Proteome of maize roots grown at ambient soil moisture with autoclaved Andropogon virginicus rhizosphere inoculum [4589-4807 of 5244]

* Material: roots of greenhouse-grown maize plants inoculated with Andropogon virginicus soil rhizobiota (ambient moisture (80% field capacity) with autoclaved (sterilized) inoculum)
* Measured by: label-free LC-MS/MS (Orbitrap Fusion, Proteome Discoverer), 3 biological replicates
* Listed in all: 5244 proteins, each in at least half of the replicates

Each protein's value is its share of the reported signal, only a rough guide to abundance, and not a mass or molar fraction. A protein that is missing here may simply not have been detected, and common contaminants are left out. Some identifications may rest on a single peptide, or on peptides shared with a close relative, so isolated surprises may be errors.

* Zm00014a_014944, Histone chaperone domain-containing protein — 3.4 ppm
* At2g34160_4, Alba domain-containing protein — 3.4 ppm
* MAF1_0, submitted name: MFP1 attachment factor 1 — 3.4 ppm
* ZEAMMB73_Zm00001d028088, submitted name: Ubiquitin system component Cue protein — 3.4 ppm
* B6U0N8, Transcription elongation factor 1 homolog — 3.4 ppm
* LOC100193320, submitted name: Aspartyl protease APCB1 — 3.4 ppm
* Zm00014a_015155, submitted name: Triosephosphate isomerase, cytosolic — 3.4 ppm
* At5g08180, Ribonucloprotein — 3.4 ppm
* LOC100282534, submitted name: Ribosomal protein L23/L15e family protein — 3.3 ppm
* ZEAMMB73_Zm00001d010067, submitted name: Pleckstrin homology domain-containing protein 1 — 3.3 ppm
* B4FQ97, Cytokin-bind domain-containing protein — 3.3 ppm
* A0A3L6G0Y1, submitted name: Lactation elevated protein 1 — 3.3 ppm
* ZRP4_1, submitted name: O-methyltransferase ZRP4 — 3.3 ppm
* C0PHP7, BTB_2 domain-containing protein — 3.3 ppm
* rsc5_7, submitted name: Random slug protein 5 — 3.3 ppm
* RAR1_0, submitted name: Cysteine and histidine-rich domain-containing protein RAR1 — 3.3 ppm
* LOC103655222, submitted name: Glycerol-3-phosphate acyltransferase 1 — 3.3 ppm
* ZEAMMB73_Zm00001d047828, submitted name: Protein TOC75-3 chloroplastic — 3.3 ppm
* LOC100274964, submitted name: Plant intracellular Ras-group-related LRR protein 4 — 3.3 ppm
* ZEAMMB73_Zm00001d032467, submitted name: Cytochrome P450 84A1 — 3.3 ppm
* LOC100276041, submitted name: Plant UBX domain-containing protein 1 — 3.3 ppm
* B6T570, Coatomer subunit zeta — 3.3 ppm
* Zm00014a_001220, Dolichol-phosphate mannosyltransferase subunit 3 — 3.3 ppm
* PRO5, Profilin-5 — 3.3 ppm, seen in 2 of 3
* B6TG26, submitted name: VAMP protein SEC22 — 3.3 ppm
* A0A317YCV6, submitted name: Uncharacterized protein — 3.3 ppm
* LOC100281413, submitted name: Brassinosteroid LRR receptor kinase — 3.3 ppm
* PP2AB2_0, Serine/threonine-protein phosphatase 2A 55 kDa regulatory subunit B — 3.3 ppm
* Zm00014a_020751, submitted name: SART-1 family protein DOT2 — 3.3 ppm
* HMGIY2_3, submitted name: HMG-Y-related protein A — 3.3 ppm
* LOC103648345, Formylglycinamide ribonucleotide amidotransferase — 3.2 ppm
* Zm00014a_037901, submitted name: La-related protein 1A — 3.2 ppm
* RBCS, Ribulose bisphosphate carboxylase small chain — 3.2 ppm, seen in 2 of 3
* ZEAMMB73_Zm00001d003304, submitted name: Bowman-Birk type bran trypsin inhibitor — 3.2 ppm
* LOC100283837, submitted name: Nucleolin — 3.2 ppm
* LOC100277643, submitted name: Pentatricopeptide repeat (PPR) superfamily protein — 3.2 ppm
* ZEAMMB73_Zm00001d012701, Phosphatidate cytidylyltransferase — 3.2 ppm
* LOC100286189, submitted name: ALG2-interacting protein X — 3.2 ppm
* TUFB1_0, Elongation factor Tu — 3.2 ppm
* B6SGL6, submitted name: Early nodulin 93 — 3.2 ppm
* FUT12_1, submitted name: Putative fucosyltransferase-like protein — 3.2 ppm
* LOC100285394, submitted name: Sugar transport protein 5 — 3.2 ppm
* B6T3M2, Cysteine desulfurase — 3.2 ppm
* ZEAMMB73_Zm00001d048393, submitted name: Ras-related protein RABC2a — 3.2 ppm
* B6TCM3, submitted name: Lectin-like protein — 3.2 ppm
* ZEAMMB73_Zm00001d033307, submitted name: Outer arm dynein light chain 1 protein — 3.2 ppm
* B6TIF2, DUF1279 domain-containing protein — 3.2 ppm
* Zm00014a_010129, Peptidase S24/S26A/S26B/S26C family protein — 3.2 ppm
* LOC100274440, submitted name: IQ-domain 3 — 3.2 ppm
* LOC100383422, Glycinamide ribonucleotide synthetase — 3.2 ppm
* LOC100276813, Uncharacterized protein — 3.2 ppm
* ZEAMMB73_Zm00001d011204, Uncharacterized protein — 3.2 ppm
* rab28, submitted name: Rab28 protein — 3.2 ppm
* LOC103632724, submitted name: Plant UBX domain-containing protein 2 — 3.2 ppm
* A0A3L6EY53, submitted name: Methionine adenosyltransferase 2 subunit beta — 3.2 ppm
* A0A3L6ED20, submitted name: Uncharacterized protein — 3.2 ppm
* ZEAMMB73_Zm00001d002145, submitted name: Formation of crista junctions protein 1 — 3.2 ppm
* LOC100285884, submitted name: Ubiquitin-like protein — 3.2 ppm
* cpi2, Cysteine proteinase inhibitor — 3.1 ppm
* ZEAMMB73_Zm00001d047446, submitted name: Rhomboid-like protein 19 — 3.1 ppm
* RPM1_1, submitted name: Disease resistance protein RPM1 — 3.1 ppm
* ZEAMMB73_Zm00001d003612, submitted name: Translocon Tic40 — 3.1 ppm
* LOC103646212, Adenosine kinase — 3.1 ppm
* ZEAMMB73_Zm00001d038272, submitted name: Glycosyl hydrolase family protein — 3.1 ppm
* B6TFX1, Transmembrane protein 33 — 3.1 ppm
* DAO, D-amino-acid oxidase — 3.1 ppm
* B8A2I6, Microsomal prostaglandin E synthase 2 — 3.1 ppm
* LOC100283605, AT-hook motif nuclear-localized protein — 3.1 ppm
* C0PBG5, Cytochrome b5 heme-binding domain-containing protein — 3.1 ppm
* LOC100192851, submitted name: Protein decapping 5 — 3.1 ppm
* ZEAMMB73_Zm00001d047059, submitted name: Tobamovirus multiplication protein 2A — 3.1 ppm
* ZEAMMB73_Zm00001d037409, submitted name: Aspartyl protease AED1 — 3.1 ppm
* ZEAMMB73_Zm00001d045435, submitted name: Glycine-rich protein — 3.1 ppm
* At4g12770_1, submitted name: Auxilin-related protein 2 — 3.1 ppm
* ZEAMMB73_Zm00001d010512, submitted name: ARM repeat superfamily protein — 3.1 ppm
* ZEAMMB73_Zm00001d004463, submitted name: Sterol 3-beta-glucosyltransferase UGT80A2 — 3.1 ppm
* LOC100272400, ATP-dependent Clp protease proteolytic subunit — 3.1 ppm
* PMGI_2, Phosphoglycerate mutase (2,3-diphosphoglycerate-independent) — 3.1 ppm
* Zm00014a_027994, submitted name: Malonyl-CoA decarboxylase, mitochondrial — 3.1 ppm
* LOC100286052, submitted name: TBC1 domain family member 22A — 3.1 ppm
* LOC100283327, submitted name: Photosystem I reaction center subunit IV A — 3.1 ppm
* LOC100382145, Armadillo-like repeats domain-containing protein — 3.1 ppm
* LOC100193257, submitted name: Transcription regulator — 3.1 ppm
* Q6LBH9, Ferredoxin-thioredoxin reductase catalytic chain, chloroplastic — 3.1 ppm
* LOC100281744, Arogenate dehydratase — 3.1 ppm
* C0P3Z4, Subtilisin-like protease SBT1.7 — 3.1 ppm
* DDB_G0268948_0, submitted name: Putative methyltransferase — 3.1 ppm
* B6SHG7, tRNA (guanine-N(7)-)-methyltransferase — 3 ppm
* ZEAMMB73_Zm00001d031489, submitted name: UvrB/uvrC motif family protein — 3 ppm
* Zm00014a_000913, submitted name: Serine carboxypeptidase-like 18 — 3 ppm
* LOC100191357, GPN-loop GTPase 3 — 3 ppm
* A0A3L6F210, submitted name: DNA-directed RNA polymerase II subunit 4 — 3 ppm
* UGT88F1, Glycosyltransferase — 3 ppm
* ZEAMMB73_Zm00001d052233, Phosphoglycerate mutase (2,3-diphosphoglycerate-dependent) — 3 ppm
* LOC100274496, submitted name: ATP binding protein — 3 ppm
* CLPP3, ATP-dependent Clp protease proteolytic subunit — 3 ppm
* B6SJL2, submitted name: Thaumatin-like protein — 3 ppm
* LOC100272355, Protein-L-isoaspartate O-methyltransferase — 3 ppm
* LOC100216656, submitted name: Signal recognition particle 9 kDa protein — 3 ppm
* ZEAMMB73_Zm00001d037377, submitted name: Binding — 3 ppm
* ZEAMMB73_Zm00001d014911, 1-phosphatidylinositol-4-phosphate 5-kinase — 3 ppm
* ZEAMMB73_Zm00001d013155, Uncharacterized protein — 3 ppm, seen in 2 of 3
* ZEAMMB73_Zm00001d014656, submitted name: GATA transcription factor 24 — 3 ppm
* MSRB1, Peptide-methionine (R)-S-oxide reductase — 3 ppm
* ZEAMMB73_Zm00001d036550, submitted name: Lipid binding protein — 3 ppm
* LOC100282239, 4-hydroxy-tetrahydrodipicolinate synthase — 3 ppm
* Zm00014a_036438, Uncharacterized protein — 3 ppm
* B6T4E0, submitted name: 50S ribosomal protein L12-2 — 3 ppm
* ZEAMMB73_Zm00001d034764, submitted name: Lysine--tRNA ligase chloroplastic/mitochondrial — 3 ppm
* LOC100382117, W2 domain-containing protein — 3 ppm
* B6TYM4, submitted name: C2 domain containing protein — 3 ppm
* ATL48_0, submitted name: RING-H2 finger protein ATL48 — 3 ppm
* LYSA_2, submitted name: Putative diaminopimelate decarboxylase, chloroplastic — 3 ppm
* Zm00014a_025948, Adenylyl cyclase-associated protein — 2.9 ppm, seen in 2 of 3
* ZEAMMB73_Zm00001d044570, submitted name: Pre-mRNA-processing protein 40A — 2.9 ppm
* LOC100194124, submitted name: Hypoxia-responsive family protein — 2.9 ppm
* ECA4_3, submitted name: Calcium-transporting ATPase 4, endoplasmic reticulum-type — 2.9 ppm, seen in 2 of 3
* LTP-2_2, submitted name: Non-specific lipid-transfer protein 2 — 2.9 ppm
* ZEAMMB73_Zm00001d030031, submitted name: ADP-ribosylation factor GTPase-activating protein AGD10 — 2.9 ppm
* LOC100273012, submitted name: Thioredoxin domain-containing protein 9 — 2.9 ppm
* LOC100282614, UDP-arabinopyranose mutase — 2.9 ppm
* ZEAMMB73_Zm00001d038879, submitted name: DNAJ heat shock N-terminal domain-containing protein — 2.9 ppm
* ZEAMMB73_Zm00001d018842, submitted name: Outer envelope protein 61 — 2.9 ppm
* ZEAMMB73_Zm00001d028109, Peptidylprolyl isomerase — 2.9 ppm
* LOC100273976, submitted name: SH3 domain-containing protein 2 — 2.9 ppm
* A0A3L6GA16, submitted name: Bowman-Birk type trypsin inhibitor — 2.9 ppm
* A0A3L6G4I5, submitted name: Cytochrome b5 — 2.9 ppm
* LOC100282115, submitted name: Polyadenylate-binding protein 2 — 2.9 ppm
* LOC103646785, submitted name: Senescence-specific cysteine protease SAG12 — 2.9 ppm
* ZEAMMB73_Zm00001d054013, DNA-directed RNA polymerases I and III subunit RPAC1 — 2.9 ppm
* LOC100285855, submitted name: Protein YIF1A — 2.9 ppm
* NCS1_3, submitted name: S-norcoclaurine synthase 1 — 2.9 ppm
* LOC103629620, Glycosyltransferases — 2.9 ppm
* B6TAN0, submitted name: Monodehydroascorbate reductase, cytoplasmic isoform 2 — 2.9 ppm
* LOC100384421, DUF538 family protein — 2.9 ppm, seen in 2 of 3
* O49215, Methyltransferase — 2.9 ppm
* LOC103647744, V-type proton ATPase subunit H — 2.9 ppm
* ZEAMMB73_Zm00001d038975, submitted name: Ribosomal protein L1p/L10e family — 2.9 ppm
* LOC100277329, IGR domain-containing protein — 2.9 ppm
* GLO4, (S)-2-hydroxy-acid oxidase — 2.9 ppm
* ZEAMMB73_Zm00001d021685, submitted name: Villin-4 — 2.9 ppm
* LOC100383549, AMP-binding domain-containing protein — 2.9 ppm
* ZEAMMB73_Zm00001d005498, Guanosine nucleotide diphosphate dissociation inhibitor — 2.9 ppm
* B6TJZ9, submitted name: Catalytic/ hydrolase — 2.9 ppm
* B6UCN0, submitted name: Polyadenylate-binding protein 2 — 2.8 ppm
* AKAP17A, submitted name: A-kinase anchor protein 17A — 2.8 ppm
* LOC100278634, Uncharacterized protein — 2.8 ppm
* ZEAMMB73_Zm00001d002499, submitted name: UDP-Glycosyltransferase superfamily protein — 2.8 ppm, seen in 2 of 3
* LOC100281249, submitted name: Ankyrin repeat family protein — 2.8 ppm
* ZEAMMB73_Zm00001d018112, submitted name: Polyadenylate-binding protein 3 — 2.8 ppm
* A0A3L6FEQ8, submitted name: Putrescine hydroxycinnamoyltransferase 1 — 2.8 ppm
* LOC100284261, Maspardin — 2.8 ppm
* LOC100273517, ADP-ribosylation factor GTPase-activating protein AGD12 — 2.8 ppm
* B6U6V0, N-acetyltransferase domain-containing protein — 2.8 ppm
* B6U9W5, Plant intracellular Ras-group-related LRR protein 7 — 2.8 ppm
* ZEAMMB73_Zm00001d009518, submitted name: 40S ribosomal protein S4-3 — 2.8 ppm, seen in 2 of 3
* At2g03690, submitted name: Ubiquinone biosynthesis protein COQ4, mitochondrial — 2.8 ppm
* LOC103641262, submitted name: Putative FAD-binding Berberine family protein — 2.8 ppm
* A0A3L6E1J1, Peroxidase — 2.8 ppm
* B6SJS3, submitted name: Mitochondrial import inner membrane translocase subunit tim23 — 2.8 ppm
* C4IY70, Uncharacterized protein — 2.8 ppm
* C4J0F3, Ras-related protein RGP2 — 2.8 ppm
* ZEAMMB73_Zm00001d015006, submitted name: Signal peptide peptidase — 2.8 ppm
* PRMS_1, submitted name: Pathogenesis-related protein PRMS — 2.8 ppm
* Zm00014a_003996, Cysteinyl-tRNA synthetase — 2.8 ppm, seen in 2 of 3
* LOC100193886, submitted name: AGC (cAMP-dependent cGMP-dependent and protein kinase C) kinase family protein — 2.8 ppm
* LOC100281181, submitted name: Flavonoid 3-monooxygenase — 2.8 ppm, seen in 2 of 3
* A0A3L6EHD2, submitted name: Protein CYPRO4 — 2.7 ppm
* ZEAMMB73_Zm00001d026505, MATH domain-containing protein — 2.7 ppm
* B6TV90, Hydroxymethylglutaryl-CoA reductase (NADPH) — 2.7 ppm
* ZEAMMB73_Zm00001d032921, NADP-dependent oxidoreductase domain-containing protein — 2.7 ppm
* p20_3, submitted name: Putative N-acetyltransferase p20 — 2.7 ppm
* ZEAMMB73_Zm00001d023262, submitted name: Brick3 — 2.7 ppm
* ZEAMMB73_Zm00001d011362, submitted name: PsbP domain-containing protein 5 chloroplastic — 2.7 ppm
* LOC103627194, Dirigent protein — 2.7 ppm
* A0A317YCG2, J domain-containing protein — 2.7 ppm
* ZEAMMB73_Zm00001d018877, submitted name: Cupredoxin superfamily protein — 2.7 ppm, seen in 2 of 3
* A0A317YAK5, submitted name: Uncharacterized protein — 2.7 ppm
* B6T791, submitted name: Hydrolase — 2.7 ppm
* C0PC21, non-specific serine/threonine protein kinase — 2.7 ppm
* Zm00014a_032332, 4-hydroxy-7-methoxy-3-oxo-3,4-dihydro-2H-1,4-benzoxazin-2-yl glucosidebeta-D-glucosidase — 2.7 ppm
* LOC100193087, Signal recognition particle receptor subunit beta — 2.7 ppm
* LOC100279493, submitted name: Plasma membrane associated protein — 2.7 ppm, seen in 2 of 3
* B6SRX7, Uncharacterized protein — 2.7 ppm
* ZEAMMB73_Zm00001d026391, submitted name: Acyl-CoA N-acyltransferase (NAT) superfamily protein — 2.7 ppm
* Zm00014a_011016, submitted name: Phosphoinositide phosphatase SAC7 — 2.7 ppm
* A0A3L6F3R3, submitted name: Indolin-2-one monooxygenase — 2.6 ppm
* Zm00014a_020612, 30S ribosomal protein S19, chloroplastic — 2.6 ppm
* LOC100502421, Isopentenyl-diphosphate Delta-isomerase — 2.6 ppm
* Zm00014a_030115, Beta-hexosaminidase — 2.6 ppm
* ECI2_0, submitted name: Enoyl-CoA delta isomerase 2, peroxisomal — 2.6 ppm
* C0HGM0, Uncharacterized protein — 2.6 ppm
* B6SYU9, submitted name: Signal recognition particle 14 kDa protein — 2.6 ppm, seen in 2 of 3
* ZEAMMB73_Zm00001d036571, submitted name: Heat shock 70 kDa protein 16 — 2.6 ppm
* Q9FQB4, submitted name: Glutathione S-transferase GST 25 — 2.6 ppm
* A0A3L6DSL0, submitted name: GDSL esterase/lipase — 2.6 ppm, seen in 2 of 3
* ZEAMMB73_Zm00001d005504, submitted name: Ras-related protein RABA4c — 2.6 ppm
* LOC100193739, Poly(A)-specific ribonuclease — 2.6 ppm, seen in 2 of 3
* ZEAMMB73_Zm00001d042624, Pectinesterase — 2.6 ppm
* LOC100273623, SPla/RYanodine receptor (SPRY) domain-containing protein — 2.6 ppm
* LOC100286022, submitted name: Putative AMP-dependent synthetase and ligase superfamily protein — 2.6 ppm, seen in 2 of 3
* B8A2A4, Uncharacterized protein — 2.6 ppm
* B6T842, submitted name: Leucoanthocyanidin reductase — 2.6 ppm
* B6T139, submitted name: Nitrilase-associated protein — 2.6 ppm, seen in 2 of 3
* GMPM1, submitted name: Seed maturation protein — 2.6 ppm
* LOC100193782, submitted name: RING/U-box superfamily protein — 2.6 ppm
* A0A317YFG6, submitted name: BAG family molecular chaperone regulator 1 — 2.6 ppm
* LOC100193096, submitted name: Putative L-cysteine desulfhydrase chloroplastic — 2.6 ppm, seen in 2 of 3
* B6UD28, Uncharacterized protein — 2.6 ppm
* ZRP4_2, submitted name: O-methyltransferase ZRP4 — 2.6 ppm
* A0A3L6ELS0, submitted name: Tetraspanin-2 — 2.5 ppm
* B6SSE4, Glycosyltransferase — 2.5 ppm
* HSP70_2, submitted name: Stromal heat shock-related protein, chloroplastic — 2.5 ppm, seen in 2 of 3
* ZEAMMB73_Zm00001d005751, Golgi SNAP receptor complex member 1 — 2.5 ppm
* B6U0W2, Beta-galactosidase — 2.5 ppm
* UBP12_4, Ubiquitinyl hydrolase 1 — 2.5 ppm
* Os05g0344400_3, CASP-like protein — 2.5 ppm
* CYP71Z7_3, submitted name: Ent-cassadiene C2-hydroxylase — 2.5 ppm
* ZEAMMB73_Zm00001d043216, submitted name: Subtilisin-like serine endopeptidase family protein — 2.5 ppm